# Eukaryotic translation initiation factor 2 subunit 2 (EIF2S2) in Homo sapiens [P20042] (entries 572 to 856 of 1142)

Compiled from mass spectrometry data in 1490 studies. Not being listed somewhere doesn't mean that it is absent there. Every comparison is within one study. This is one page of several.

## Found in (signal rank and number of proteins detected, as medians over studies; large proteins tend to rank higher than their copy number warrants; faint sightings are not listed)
• CHLA-266 cells | #800 of 2700 (1 study)
• glioblastoma stem cells | #830 of 2900 (2 studies, 680 to 980)
• IGROV1 cells | #1100 of 5200 (1 study)
• monocyte-derived mature dendritic cells | #960 of 3900 (1 study)
• intestinal epithelial cell monolayers | #1100 of 5500 (1 study)
• monocyte-derived macrophages | #1000 of 4300 (9 studies, middle half 960 to 1300)
• CuFi-5 cells | #940 of 3700 (1 study)
• primary hepatocytes | #1100 of 4900 (3 studies, 1100 to 1200)
• pancreatic tumor | #1100 of 5100 (4 studies, 820 to 1600)
• monocyte-derived mature dendritic cells (Homo sapiens with Human alphaherpesvirus 2) | #980 of 3900 (1 study)
• RT-112 cells | #800 of 2600 (2 studies, 510 to 1100)
• CHP-212 cells | #690 of 1900 (1 study)
• cardiac fibroblasts | #890 of 3200 (2 studies, 780 to 1000)
• bronchoalveolar lavage fluid (Homo sapiens with Severe acute respiratory syndrome coronavirus 2) | #430 of 720 (1 study)
• pancreatic duct-like organoids | #1100 of 5200 (2 studies, 620 to 1700)
• H292 cells | #650 of 1700 (1 study)
• cytotrophoblast progenitor cells | #860 of 2900 (1 study)
• MUTZ-3 cells | #1000 of 4200 (1 study)
• umbilical cord blood | #760 of 2200 (1 study)
• colorectal adenoma | #1200 of 5200 (2 studies, 1100 to 1200)
• lung microvascular endothelial cells | #1100 of 4600 (1 study)
• metastatic tumor | #740 of 2100 (1 study)
• naive T cells | #1200 of 5400 (1 study)
• RH36 cells | #1100 of 4300 (1 study)
• frontal cortex | #1100 of 4200 (2 studies, 850 to 1300)
• BEAS-2B cells | #830 of 2500 (3 studies, 290 to 1000)
• endometrial organoids | #540 of 1100 (1 study)
• KURAMOCHI cells | #1200 of 5100 (1 study)
• pancreatic ductal adenocarcinoma xenograft (Homo sapiens with Mus musculus) | #880 of 2800 (1 study)
• UPMM3 cells | #950 of 3200 (1 study)
• iPSC-derived midbrain dopaminergic neurons | #1400 of 6800 (2 studies, 1300 to 1500)
• pancreatic neuroendocrine neoplasm | #1400 of 7000 (1 study)
• SU-DIPGXIII cells | #860 of 2600 (1 study)
• iPSC-derived macrophages | #1100 of 4500 (4 studies, 760 to 1800)
• heart left ventricle | #1400 of 6800 (2 studies, 880 to 1900)
• patient-derived glioblastoma cells | #1100 of 4100 (1 study)
• HK-2 cells | #1100 of 4600 (2 studies, 1100 to 1200)
• honeycomb cyst airway | #1000 of 3500 (1 study)
• organotypic epidermis | #1400 of 6700 (1 study)
• ChiPS4 cells | #1100 of 3900 (1 study)
• bile duct | #1200 of 4600 (1 study)
• bone marrow leukemic blasts | #800 of 2200 (1 study)
• memory T cells | #1300 of 5500 (1 study)
• BT-474 cells | #1300 of 5800 (4 studies, 650 to 2000)
• colon | #1100 of 4300 (8 studies, middle half 1000 to 1300)
• MKN45 cells | #860 of 2400 (1 study)
• skin-derived mast cells | #1100 of 4100 (1 study)
• peripheral blood leukocytes | #1100 of 4100 (1 study)
• choroid plexus organoids | #1400 of 6300 (1 study)
• C-33 A cells | #660 of 1400 (1 study)
• intrahepatic cholangiocarcinoma cell lines | #930 of 2700 (1 study)
• oral squamous cell carcinoma tissue | #740 of 1700 (1 study)
• BxPC-3 cells | #1000 of 3300 (3 studies, 370 to 1100)
• tear fluid | #1000 of 3100 (3 studies, 880 to 1800)
• LGG275 astrocytoma cells | #1300 of 5300 (1 study)
• myotubes | #930 of 2500 (3 studies, 770 to 1600)
• pancreatic β-like cell spheroids | #900 of 2400 (1 study)
• transplanted colon organoids | #1300 of 4700 (1 study)
• gingival epithelial cells | #630 of 1100 (1 study)
• induced neurons | #1400 of 5900 (5 studies, 1200 to 3000)
• breast | #1500 of 6600 (2 studies, 570 to 2500)
• PEO1 cells | #1500 of 6300 (1 study)
• jejunal enterocytes | #1500 of 6200 (1 study)
• Huh7 xenograft tumor (Homo sapiens with Mus musculus) | #1200 of 4400 (1 study)
• perirhinal cortex | #1300 of 4900 (1 study)
• entorhinal cortex | #1300 of 4800 (1 study)
• SiHa cells | #720 of 1400 (1 study)
• platelets | #1100 of 3500 (4 studies, 910 to 1800)
• jejunal mucosa | #1500 of 6400 (1 study)
• esophageal epithelium | #960 of 2500 (1 study)
• circulating osteoprogenitor cells | #1000 of 2900 (1 study)
• sperm | #1300 of 4500 (6 studies, 940 to 2100)
• adipocytes | #1200 of 3700 (2 studies, 780 to 1600)
• right atrium | #1400 of 5200 (2 studies, 1000 to 1800)
• pleura | #1400 of 5500 (1 study)
• CD8+ T cells | #940 of 2400 (4 studies, 700 to 1100)
• red blood cells | #560 of 840 (1 study)
• CD34+ bone marrow cells | #1200 of 4100 (1 study)
• neutrophils | #1100 of 3000 (4 studies, 380 to 1200)
• monocytes | #1100 of 2900 (4 studies, 490 to 1100)
• blood platelets | #990 of 2600 (4 studies, 720 to 1200)
• colon mucosa | #1300 of 4200 (3 studies, 1100 to 1800)
• QH cells | #1200 of 3500 (1 study)
• intestinal organoid monolayers (Homo sapiens with microbial community) | #1600 of 6300 (1 study)
• naive B cells | #1100 of 3300 (2 studies, 1000 to 1200)
• PeTa cells | #1200 of 3700 (1 study)
• monocytes (Homo sapiens with Zika virus) | #1100 of 2800 (1 study)
• bone marrow | #1200 of 3800 (2 studies, 820 to 1600)
• MO3.13 cells | #890 of 2000 (3 studies, 700 to 1200)
• thoracic aorta | #1700 of 6800 (1 study)
• monocyte-derived dendritic cells | #920 of 2100 (1 study)
• urinary bladder | #1100 of 3100 (2 studies, 700 to 1500)
• brain organoids (Homo sapiens with Oropouche virus) | #1500 of 5200 (1 study)
• prostate tumor xenograft | #790 of 1500 (1 study)
• dentate gyrus | #1400 of 4900 (1 study)
• iPSC-derived cortical neurons | #1500 of 5500 (2 studies, 1100 to 1900)
• B cells | #1100 of 2900 (3 studies, 680 to 1200)
• skin | #1200 of 3400 (10 studies, middle half 1000 to 1700)
• NBL-S cells | #1300 of 3900 (1 study)
• synovial membrane | #1700 of 7000 (1 study)
• pancreatic tumor stroma | #900 of 1900 (1 study)
• mitral valve | #1100 of 3000 (1 study)
• cancer-associated fibroblasts | #1700 of 6700 (2 studies, 1500 to 1900)
• UPMM2 cells | #1100 of 3000 (1 study)
• regulatory T cells | #1200 of 3100 (1 study)
• mural thrombus | #860 of 1700 (1 study)
• cerebral cortex | #1500 of 5500 (4 studies, 1300 to 3000)
• prefrontal cortex | #1900 of 8500 (1 study)
• medulloblastoma | #1800 of 7700 (2 studies, 1400 to 2300)
• glomerulus | #1100 of 2900 (2 studies, 1000 to 1300)
• dorsolateral prefrontal cortex | #1100 of 2800 (1 study)
• CD3+ T cells | #1200 of 3100 (1 study)
• glioblastoma tumor | #1200 of 3100 (1 study)
• kidney organoids | #1300 of 3800 (2 studies, 1200 to 1400)
• fibroblastic foci | #1100 of 2700 (1 study)
• pluripotent stem cell-derived neurons | #1300 of 4100 (1 study)
• bronchoalveolar lavage fluid | #940 of 2000 (3 studies, 540 to 950)
• olfactory mucosa | #1200 of 3300 (1 study)
• CA1 region of hippocampus | #1600 of 5300 (1 study)
• blood neutrophils | #1400 of 4000 (7 studies, 1000 to 1700)
• IMR-32 cells | #1200 of 3200 (1 study)
• kidney cortex | #1500 of 4600 (2 studies, 1200 to 1800)
• endometrium | #1400 of 4000 (1 study)
• MDA-MB-415 cells | #1400 of 4000 (1 study)
• germinal vesicle oocytes | #1700 of 6000 (1 study)
• Hs68 cells | #740 of 1200 (1 study)
• conventional CD4+ T cells | #1200 of 3000 (1 study)
• mature monocyte-derived dendritic cells (Homo sapiens with human herpesvirus 2) | #1400 of 3800 (1 study)
• liver | #1500 of 4700 (20 studies, middle half 1200 to 1700)
• stratum corneum | #1300 of 3500 (1 study)
• internal thoracic artery endothelial cells | #1200 of 3000 (1 study)
• cardiac organoids | #1600 of 5200 (2 studies, 1500 to 1700)
• breast tumor | #1400 of 4100 (7 studies, 690 to 2200)
• soleus muscle | #1500 of 4700 (2 studies, 1400 to 1700)
• NLF cells | #1300 of 3600 (1 study)
• exocrine pancreas parenchyma | #1100 of 2500 (1 study)
• duodenum | #780 of 1200 (1 study)
• dermal interstitial fluid | #820 of 1300 (1 study)
• adrenal gland | #1800 of 6300 (3 studies, 780 to 2200)
• 2-cell embryo | #1800 of 6100 (1 study)
• frontal lobe | #1200 of 3000 (1 study)
• hepatocytes | #1400 of 3500 (7 studies, 1200 to 1700)
• tonsil | #1600 of 5000 (1 study)
• tumor-associated macrophages | #1600 of 4700 (2 studies, 1100 to 2000)
• placenta | #1000 of 2100 (2 studies, 1000 to 1100)
• maternal-fetal contact region | #810 of 1200 (1 study)
• nasal epithelium ALI culture | #1500 of 4300 (1 study)
• nasal epithelium ALI culture (Homo sapiens with Severe acute respiratory syndrome coronavirus 2) | #1500 of 4300 (1 study)
• neural stem cell spheroids | #1200 of 2600 (1 study)
• NUGC-4 cells | #1100 of 2300 (1 study)
• ventricular zone | #1200 of 2600 (1 study)
• ascending colon | #1100 of 2300 (1 study)
• SW1710 cells | #1200 of 2500 (1 study)
• embryo | #820 of 1200 (1 study)
• colon submucosa/wall | #1300 of 3000 (1 study)
• hippocampal graft (Homo sapiens with Mus musculus) | #2100 of 7600 (1 study)
• chronic lymphocytic leukemia cells | #1500 of 3800 (3 studies, 1300 to 2200)
• intestine | #1100 of 2200 (1 study)
• liver microtissues | #870 of 1300 (1 study)
• neuroepithelial stem cells | #1400 of 3200 (1 study)
• sonicate fluid | #1300 of 2700 (1 study)
• epidermal keratinocytes | #1300 of 2900 (3 studies, 800 to 2000)
• cardiac microtissue | #1400 of 3300 (1 study)
• left ventricle | #1800 of 5000 (5 studies, 1600 to 2300)
• vertebra | #1900 of 5700 (1 study)
• thymus | #1400 of 3100 (1 study)
• amnion | #1200 of 2100 (1 study)
• myocardium | #1900 of 6000 (1 study)
• iPSC-derived podocytes | #1500 of 3400 (1 study)
• subcutaneous adipose tissue | #1600 of 3900 (2 studies, 1300 to 1900)
• gingival crevicular fluid (Homo sapiens with microbial community) | #1200 of 2500 (1 study)
• skeletal muscle fibers | #1300 of 2400 (3 studies, 1200 to 1400)
• distal colon | #1000 of 1600 (1 study)
• medulloblastoma tumor | #2300 of 8300 (1 study)
• NCI-H292 cells | #1200 of 2000 (1 study)
• Huh7 cells (Homo sapiens with Zika virus) | #1100 of 1800 (1 study)
• hepatocyte spheroids | #1500 of 3200 (3 studies, 910 to 1500)
• diffuse intrinsic pontine glioma cells | #1300 of 2600 (1 study)
• anterior lens capsule | #1900 of 5500 (1 study)
• skeletal muscle myotubes | #1500 of 3400 (2 studies, 1300 to 1700)
• differentiated neurons | #1500 of 3200 (1 study)
• high-grade glioma | #1600 of 3500 (2 studies, 1000 to 2100)
• heart | #1600 of 3500 (4 studies, 1100 to 2100)
• outer annulus fibrosus | #1000 of 1500 (1 study)
• D283 Med cells | #2600 of 9600 (1 study)
• left atrium | #1900 of 5300 (1 study)
• HepaRG cells | #1300 of 2200 (3 studies, 1100 to 1400)
• trigeminal ganglion | #1300 of 2300 (1 study)
• infrarenal aorta | #1300 of 2300 (1 study)
• placental villi (Homo sapiens with Zika virus) | #1500 of 3200 (1 study)
• stem cell-derived islets | #1900 of 4700 (1 study)
• Huh7 cells (Homo sapiens with Poliovirus) | #1200 of 1800 (1 study)
• skeletal muscle | #1500 of 2800 (10 studies, middle half 1200 to 1600)
• thyroid gland | #1800 of 4100 (2 studies, 1700 to 1800)
• prostate | #1400 of 2500 (3 studies, 950 to 1500)
• premotor cortex | #1700 of 3700 (1 study)
• kidney | #1700 of 3600 (6 studies, 1300 to 2500)
• hESC-derived organoids | #2400 of 7200 (1 study)
• skin tumor | #2200 of 6500 (1 study)
• skull | #1800 of 4200 (2 studies)
• cortical plate | #1400 of 2600 (1 study)
• RERF-LC-KJ cells | #1600 of 3300 (1 study)
• visceral adipose tissue | #1300 of 2300 (1 study)
• olfactory bulb | #1600 of 3300 (1 study)
• dermis | #1400 of 2500 (2 studies, 1100 to 1800)
• IMR-90 cells | #2500 of 7500 (1 study)
• ReN-derived astrocytes | #1400 of 2300 (1 study)
• OV231 cells | #2400 of 7200 (1 study)
• urine | #1400 of 2300 (1 study)
• hippocampus | #1900 of 4100 (4 studies, 1300 to 2600)
• brain | #2100 of 5100 (3 studies, 2000 to 2400)
• placental villi | #1600 of 3200 (1 study)
• MDA-MB-435 cells | #1300 of 2000 (1 study)
• paraganglioma | #1700 of 3500 (1 study)
• RMG-1 cells | #1500 of 2500 (1 study)
• 1411H cells | #1300 of 2100 (1 study)
• muscle-tendon tissue | #1600 of 3000 (1 study)
• brainstem | #1900 of 4000 (1 study)
• iris | #1600 of 2800 (1 study)
• HEK293T cells (Homo sapiens with Severe acute respiratory syndrome coronavirus 2) | #2200 of 5200 (1 study)
• cultured adipocytes | #2300 of 6000 (1 study)
• cerebellum | #1900 of 3700 (2 studies, 1800 to 1900)
• melanoma tumor | #1600 of 2700 (1 study)
• teratoma | #1800 of 3400 (1 study)
• myospheres | #1500 of 2500 (1 study)
• pelvis | #2300 of 5400 (1 study)
• brainstem organoids | #1700 of 3000 (1 study)
• skin mast cells | #1700 of 2900 (1 study)
• meninges | #1600 of 2400 (1 study)
• prostate tumor orthograft (Homo sapiens with Mus musculus) | #1800 of 3000 (1 study)
• temporal lobe | #2000 of 3800 (1 study)
• temporal cortex | #2300 of 4800 (2 studies, 2200 to 2400)
• adipose tissue mast cells | #1800 of 3000 (1 study)
• uterine fluid | #1600 of 2400 (1 study)
• adrenal medulla | #1700 of 2400 (1 study)
• aortic valve | #2100 of 3800 (1 study)
• carotid atherosclerotic plaque | #2300 of 4400 (1 study)
• kidney tubules | #2400 of 5000 (1 study)
• interventricular septum | #2500 of 5400 (1 study)
• Purkinje cells | #2000 of 3400 (1 study)
• craniopharyngioma | #2100 of 3600 (1 study)
• pelvis bone marrow | #2700 of 5500 (1 study)
• skull bone marrow | #2400 of 4300 (1 study)
• white matter | #2600 of 5200 (2 studies, 2100 to 3100)
• substantia nigra | #2600 of 5000 (2 studies, 2600 to 2700)
• parietal cortex | #2400 of 3700 (1 study)
• vertebra bone marrow | #3000 of 5400 (1 study)
• nasal mucosa | #2600 of 4000 (1 study)
• femoral artery | #2500 of 3600 (1 study)
• HFF cells infected with parasites (Toxoplasma gondii with Homo sapiens) | #2600 of 4000 (1 study)
• occipital artery | #2700 of 4200 (1 study)
• SCaBER cells | #3300 of 5400 (1 study)

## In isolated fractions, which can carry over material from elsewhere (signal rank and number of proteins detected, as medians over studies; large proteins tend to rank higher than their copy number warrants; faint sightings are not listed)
• tumoroids, culture medium | #15 of 760 (1 study)
• RL95-2 cells, extracellular vesicles | #50 of 1400 (1 study)
• fibroblasts, organelles (Homo sapiens with Murine respirovirus) | #180 of 6700 (1 study)
• fibroblasts, organelles | #180 of 6700 (1 study)
• K562 cells, lysosomes | #200 of 3700 (1 study)
• naive pluripotent stem cells, chromatin | #250 of 5600 (1 study)
• K562 cells, NP-40-soluble fraction | #310 of 5400 (1 study)
• Caco-2 cells, culture medium | #190 of 2000 (1 study)
• HEK293F cells, sucrose cushion pellet | #200 of 2000 (1 study)
• HEK293F cells, cytosol | #240 of 2900 (1 study)
• BEAS-2B cells, nucleus | #300 of 3600 (1 study)
• lung cancer cell lines, culture medium | #350 of 4100 (1 study)
• Huh7 cells, cytoplasm | #420 of 5700 (1 study)
• prostate cancer cells, culture medium | #340 of 3600 (2 studies, 170 to 500)
• HEK293 cells, nucleus | #200 of 1200 (1 study)
• K562 cells, lysosomal insoluble fraction | #340 of 3600 (1 study)
• colorectal cancer cell lines, culture medium | #380 of 4100 (1 study)
• KBM-7 cells, chromatin | #340 of 3200 (1 study)
• HD-MB03 cells, nucleus | #290 of 2200 (1 study)
• BEAS-2B cells, cytoplasm | #380 of 3800 (1 study)
• pancreatic cancer cell lines, cell surface | #370 of 3600 (1 study)
• pancreatic cancer cell lines, culture medium | #410 of 4100 (1 study)
• iPSC-derived cardiac fibroblast matrix, decellularized extracellular matrix | #490 of 5700 (1 study)
• HAP1 cells, nucleus | #330 of 2400 (1 study)
• engineered vascular tissue, ECM-enriched extract (guanidine) | #590 of 7800 (1 study)
• U937 cells, culture medium | #310 of 2100 (1 study)
• cancer-associated fibroblasts, culture medium | #430 of 4100 (1 study)
• MDA-MB-231 cells, cytosol | #440 of 4200 (1 study)
• HBEC34-KT cells, culture medium | #510 of 5000 (1 study)
• 3D bone model, culture medium | #370 of 2300 (1 study)
• vascular smooth muscle cells, extracellular vesicles | #480 of 3900 (1 study)
• fibroblasts, cytosol | #610 of 6100 (1 study)
• fibroblasts, cytosol (Homo sapiens with Murine respirovirus) | #610 of 5900 (1 study)